TK1B (Thymidine kinase b), Arabidopsis thaliana

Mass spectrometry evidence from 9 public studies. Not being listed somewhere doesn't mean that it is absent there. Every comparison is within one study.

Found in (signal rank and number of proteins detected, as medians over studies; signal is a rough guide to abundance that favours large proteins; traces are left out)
rosette; #2900 of 4600 (2 studies, 2500 to 3300)
seedling; #4100 of 6100 (1 study)
whole plant; #5100 of 7700 (2 studies, 3400 to 6800)

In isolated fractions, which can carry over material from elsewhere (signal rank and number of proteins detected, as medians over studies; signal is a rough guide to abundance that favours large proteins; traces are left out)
cell suspension culture, soluble fraction; #1800 of 6000 (1 study)

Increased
ciaf1-1 mutant vs wild type Col-0 [leaves of mature rosette of Arabidopsis thaliana]: 1.4x (n=2)
bpg2-2 mutant vs wild type [3-day-old Arabidopsis thaliana seedlings]: 2.6x (n=3)
bpg2 mutant with heterozygous uS10c deletion vs wild type [3-day-old Arabidopsis thaliana seedlings]: 2.1x (n=3)

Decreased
Cvi-0 vs Col-0, imbibed seeds, monosomal fraction [seeds of Arabidopsis thaliana accession Cvi-0 vs seeds of Arabidopsis thaliana accession Col-0]: 21x (n=3)
nitrogen starvation vs control with nitrogen, in atg5 knockout [Arabidopsis thaliana plants]: 4.4x (n=4)